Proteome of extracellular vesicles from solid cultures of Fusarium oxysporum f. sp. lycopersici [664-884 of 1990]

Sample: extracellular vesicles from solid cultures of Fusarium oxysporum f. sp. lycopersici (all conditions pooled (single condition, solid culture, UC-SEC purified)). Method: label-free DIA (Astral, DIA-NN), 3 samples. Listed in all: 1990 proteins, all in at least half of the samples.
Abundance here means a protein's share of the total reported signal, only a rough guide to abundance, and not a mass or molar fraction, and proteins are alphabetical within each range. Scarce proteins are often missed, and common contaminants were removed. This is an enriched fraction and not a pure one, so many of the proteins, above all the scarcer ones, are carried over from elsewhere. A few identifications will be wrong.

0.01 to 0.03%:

| Symbol | Description |
| --- | --- |
| FOTG_00122 | Myosin-2 |
| FOTG_00159 | Tyrosine--tRNA ligase |
| FOTG_00243 | alkaline phosphatase |
| FOTG_00396 | Eukaryotic translation initiation factor 4E type 3 |
| FOTG_00401 | Importin subunit alpha |
| FOTG_00414 | EF-hand domain-containing protein |
| FOTG_00428 | C2 domain protein |
| FOTG_00516 | Arp2/3 complex 34 kDa subunit |
| FOTG_00536 | Oxysterol-binding protein-like protein 1 |
| FOTG_00574 | Ribonuclease II/R domain-containing protein |
| FOTG_00586 | Epoxide hydrolase N-terminal domain-containing protein |
| FOTG_00587 | Exocyst complex component Sec8 |
| FOTG_00644 | Sister chromatid cohesion protein PDS5 |
| FOTG_00720 | Proteasome subunit beta |
| FOTG_00750 | Uncharacterized protein |
| FOTG_00781 | non-specific serine/threonine protein kinase |
| FOTG_00782 | alpha-mannosidase |
| FOTG_00860 | Ribosomal protein L37ae |
| FOTG_00866 | PI-PLC X domain-containing protein 1 |
| FOTG_00872 | Uncharacterized protein |
| FOTG_00877 | Phospholipid-transporting ATPase |
| FOTG_00965 | Lectin, mannose-binding 2 |
| FOTG_01086 | Hyaluronan/mRNA-binding protein domain-containing protein |
| FOTG_01230 | glucan endo-1,6-beta-glucosidase |
| FOTG_01296 | ABC transporter domain-containing protein |
| FOTG_01345 | Lysine--tRNA ligase |
| FOTG_01351 | Actin patches distal protein 1 |
| FOTG_01364 | Mannose-1-phosphate guanyltransferase |
| FOTG_01396 | Ribosome quality control complex subunit 2 |
| FOTG_01455 | Protein SUR7 |
| FOTG_01489 | ATP-dependent RNA helicase SUB2 |
| FOTG_01544 | Cytochrome-b5 reductase |
| FOTG_01611 | 26S proteasome regulatory subunit N7 |
| FOTG_01652 | General negative regulator of transcription subunit 1 |
| FOTG_01766 | Ubiquitin carrier protein UBC2 |
| FOTG_02032 | Lysophospholipase |
| FOTG_02097 | Ysc84 actin-binding domain-containing protein |
| FOTG_02197 | Endonuclease/exonuclease/phosphatase domain-containing protein |
| FOTG_02226 | TatD DNase |
| FOTG_02228 | Ribonucleoside-diphosphate reductase |
| FOTG_02244 | CDP-diacylglycerol-inositol 3-phosphatidyltransferase |
| FOTG_02403 | phosphoglycerate mutase (2,3-diphosphoglycerate-independent) |
| FOTG_02426 | 1,3-beta-glucanosyltransferase |
| FOTG_02464 | Sugar phosphate transporter domain-containing protein |
| FOTG_02465 | Amine oxidase domain-containing protein |
| FOTG_02551 | Trafficking protein particle complex subunit |
| FOTG_02571 | Zinc metalloprotease |
| FOTG_02758 | Major facilitator superfamily transporter |
| FOTG_02778 | asparagine synthase (glutamine-hydrolyzing) |
| FOTG_02799 | Vacuolar transporter chaperone 1 |
| FOTG_03070 | Secreted protein |
| FOTG_03134 | E3 ubiquitin-protein ligase |
| FOTG_03175 | Allergen Asp f 7 |
| FOTG_03244 | Methionine aminopeptidase 2 |
| FOTG_03389 | Major facilitator superfamily (MFS) profile domain-containing protein |
| FOTG_03432 | Protein pyrABCN |
| FOTG_03457 | GPI-anchored cupredoxin |
| FOTG_03465 | Cullin 1 |
| FOTG_03469 | Alpha-1,4 glucan phosphorylase |
| FOTG_03496 | Calcium-binding protein NCS-1 |
| FOTG_03793 | Integral membrane protein |
| FOTG_03844 | Translation initiation factor 5 |
| FOTG_04017 | Metal resistance protein YCF1 |
| FOTG_04062 | Alpha-1,3-glucosyltransferase |
| FOTG_04109 | Translation initiation factor eIF2B subunit alpha |
| FOTG_04179 | RNA helicase |
| FOTG_04246 | Sphingolipid long chain base-responsive protein PIL1 |
| FOTG_04349 | Cytochrome b-c1 complex subunit 2, mitochondrial |
| FOTG_04400 | GTP-binding protein ypt5 |
| FOTG_04538 | 40S ribosomal protein S21 |
| FOTG_04615 | ER membrane protein complex subunit 1 |
| FOTG_04676 | C2 domain-containing protein |
| FOTG_04708 | Alpha 1,2-mannosyltransferase |
| FOTG_04723 | Sphingoid long-chain base transporter RSB1 |
| FOTG_04739 | Amine oxidase |
| FOTG_04782 | Kelch repeat-containing protein |
| FOTG_04811 | GTP-binding protein ypt2 |
| FOTG_04816 | KRR1 small subunit processome component |
| FOTG_04824 | Phosphatidylinositol 4-kinase |
| FOTG_04920 | Kinesin-like protein |
| FOTG_05057 | Threonine synthase |
| FOTG_05222 | Inorganic phosphate transport protein PHO88 |
| FOTG_05326 | Translation initiation factor eIF2B subunit gamma |
| FOTG_05365 | Uncharacterized protein |
| FOTG_05492 | Plasma membrane protein YRO2 |
| FOTG_05493 | Armadillo repeat-containing protein 8 |
| FOTG_05501 | glutamate synthase (NADH) |
| FOTG_05514 | Mitochondrial DNA replication protein YHM2 |
| FOTG_05525 | non-specific serine/threonine protein kinase |
| FOTG_05585 | K Homology domain-containing protein |
| FOTG_05636 | 18S rRNA biogenesis protein RCL1 |
| FOTG_05690 | V-type proton ATPase subunit H |
| FOTG_05698 | 1-phosphatidylinositol 4-kinase |
| FOTG_05750 | Sterol-4alpha-carboxylate 3-dehydrogenase (Decarboxylating) |
| FOTG_05763 | Translocation protein sec66 |
| FOTG_05822 | 40S ribosomal protein S28 |
| FOTG_05833 | chitin synthase |
| FOTG_05841 | Glucose-6-phosphate 1-dehydrogenase |
| FOTG_05960 | Actin cytoskeleton-regulatory complex protein SLA1 |
| FOTG_05968 | Surfeit locus protein 4 |
| FOTG_05977 | Ammonium transporter |
| FOTG_06015 | Dolichyl-diphosphooligosaccharide--protein glycosyltransferase subunit 1 |
| FOTG_06064 | Cystathionine beta-lyase |
| FOTG_06200 | Saccharopine dehydrogenase |
| FOTG_06256 | 26S proteasome regulatory subunit N6 |
| FOTG_06285 | Carboxymethylenebutenolidase |
| FOTG_06409 | Ubiquitin-conjugating enzyme E2 D/E |
| FOTG_06420 | RSN1 Overexpression rescues sro7/sop1 in NaCl |
| FOTG_06465 | GTP-binding protein rho2 |
| FOTG_06603 | Uncharacterized protein |
| FOTG_06612 | Amino acid permease/ SLC12A domain-containing protein |
| FOTG_06712 | ribose-phosphate diphosphokinase |
| FOTG_06725 | Golgi apyrase |
| FOTG_06764 | 26S proteasome regulatory subunit rpn-8 |
| FOTG_06769 | Plasma membrane fusion protein PRM1 |
| FOTG_06845 | ATP-dependent RNA helicase DHH1 |
| FOTG_06884 | Hypoxia up-regulated 1 |
| FOTG_06897 | CS domain-containing protein |
| FOTG_06984 | Importin N-terminal domain-containing protein |
| FOTG_07025 | Saccharopine dehydrogenase |
| FOTG_07085 | DUF1993 domain-containing protein |
| FOTG_07098 | Tyrosinase |
| FOTG_07302 | Formyltetrahydrofolate deformylase |
| FOTG_07453 | Mitogen-activated protein kinase |
| FOTG_07468 | H/ACA ribonucleoprotein complex subunit |
| FOTG_07493 | Eukaryotic translation initiation factor 2A |
| FOTG_07510 | NADH-ubiquinone oxidoreductase 21.3 kDa subunit |
| FOTG_07519 | Phosphoketolase |
| FOTG_07565 | Serine hydroxymethyltransferase |
| FOTG_07584 | Glucoamylase |
| FOTG_07655 | Mannosyl-oligosaccharide glucosidase |
| FOTG_07767 | Profilin |
| FOTG_07845 | Ca2+:H+ antiporter |
| FOTG_07884 | 60S ribosomal export protein NMD3 |
| FOTG_07944 | Pentafunctional AROM polypeptide |
| FOTG_08036 | DUF4097 domain-containing protein |
| FOTG_08090 | Bms1-type G domain-containing protein |
| FOTG_08092 | peptidyl-tRNA hydrolase |
| FOTG_08113 | Bromodomain-containing factor 1 |
| FOTG_08225 | Uncharacterized protein |
| FOTG_08361 | Uncharacterized protein |
| FOTG_08602 | 26S protease regulatory subunit 7 |
| FOTG_08608 | DNA polymerase V |
| FOTG_08668 | Actin-related protein 2/3 complex subunit |
| FOTG_08696 | Retrograde regulation protein 2 |
| FOTG_08705 | Rhamnogalacturonate lyase |
| FOTG_08863 | P-loop containing nucleoside triphosphate hydrolase protein |
| FOTG_08865 | Metal-nicotianamine transporter YSL11 |
| FOTG_08918 | Major facilitator superfamily (MFS) profile domain-containing protein |
| FOTG_08987 | N-acetyltransferase domain-containing protein |
| FOTG_09001 | D-serine dehydratase-like domain-containing protein |
| FOTG_09007 | Malate dehydrogenase |
| FOTG_09154 | Glutathione S-transferase 1 |
| FOTG_09202 | Sorting nexin-3 |
| FOTG_09221 | Actin-related protein 2/3 complex subunit 4 |
| FOTG_09402 | SSD domain-containing protein |
| FOTG_09615 | 6-methylsalicylate decarboxylase |
| FOTG_09713 | Carboxylesterase type B domain-containing protein |
| FOTG_09755 | Beta-xylosidase |
| FOTG_09788 | Glycosyl transferase family 1 domain-containing protein |
| FOTG_09815 | Murein transglycosylase |
| FOTG_09883 | Acetyltransferase |
| FOTG_09948 | Eukaryotic translation initiation factor 5B |
| FOTG_10019 | Calmodulin |
| FOTG_10182 | Pre-mRNA-splicing factor spp42 |
| FOTG_10398 | DNA-directed RNA polymerase subunit |
| FOTG_10413 | Actin-like protein 2 |
| FOTG_10488 | TAM domain methyltransferase |
| FOTG_10522 | GH16 domain-containing protein |
| FOTG_10551 | ATP-binding cassette, subfamily B |
| FOTG_10594 | Lipase 1 |
| FOTG_10631 | beta-glucosidase |
| FOTG_10798 | Glucose-methanol-choline oxidoreductase N-terminal domain-containing protein |
| FOTG_10906 | LysM domain-containing protein |
| FOTG_11043 | 26S proteasome regulatory subunit N9 |
| FOTG_11107 | Copper acquisition factor BIM1-like domain-containing protein |
| FOTG_11215 | endo-polygalacturonase |
| FOTG_11342 | Uncharacterized protein |
| FOTG_11762 | Calcium-transporting ATPase |
| FOTG_11921 | Apple domain-containing protein |
| FOTG_11946 | 3-hydroxy-3-methylglutaryl coenzyme A reductase |
| FOTG_11983 | Aspergillopepsin-2 |
| FOTG_12013 | Altered inheritance of mitochondria protein 24, mitochondrial |
| FOTG_12202 | Branched-chain-amino-acid aminotransferase |
| FOTG_12214 | Uncharacterized protein |
| FOTG_12505 | Ig-like domain-containing protein |
| FOTG_12682 | Oxalate decarboxylase |
| FOTG_12719 | POT family proton-dependent oligopeptide transporter |
| FOTG_13203 | FAD-binding PCMH-type domain-containing protein |
| FOTG_13319 | Acid phosphatase |
| FOTG_13389 | ChrR-like cupin domain-containing protein |
| FOTG_13520 | TNT domain-containing protein |
| FOTG_13528 | Major facilitator superfamily (MFS) profile domain-containing protein |
| FOTG_13579 | Peptide hydrolase |
| FOTG_13669 | Mutanase |
| FOTG_14002 | Cell wall glycoprotein |
| FOTG_14008 | N-acetyltransferase domain-containing protein |
| FOTG_14070 | GH16 domain-containing protein |
| FOTG_14152 | cellulase |
| FOTG_14215 | NADH dehydrogenase [ubiquinone] 1 alpha subcomplex subunit 13 |
| FOTG_14233 | MARVEL domain-containing protein |
| FOTG_14439 | Levodione reductase |
| FOTG_14495 | FAD-binding domain-containing protein |
| FOTG_14548 | Nucleotide-diphospho-sugar transferase domain-containing protein |
| FOTG_14751 | AB hydrolase-1 domain-containing protein |
| FOTG_14808 | beta-glucosidase |
| FOTG_14856 | Nuclease PA3 |
| FOTG_14952 | Xanthan lyase |
| FOTG_15244 | Carboxypeptidase M14B |
| FOTG_15347 | mannan endo-1,6-alpha-mannosidase |
| FOTG_15389 | Zinc-regulated transporter 1 |
| FOTG_15912 | CBM-cenC domain-containing protein |
| FOTG_15935 | Ig-like domain-containing protein |
| FOTG_15969 | Peptide transporter |
| FOTG_16086 | SulP family sulfate permease |
| FOTG_16328 | Major facilitator superfamily (MFS) profile domain-containing protein |
| FOTG_18552 | Protein pim1 |
| katG | Catalase-peroxidase |
| LSM3 | U6 snRNA-associated Sm-like protein LSm3 |
| MET3 | Sulfate adenylyltransferase |
| TIF35 | Eukaryotic translation initiation factor 3 subunit G |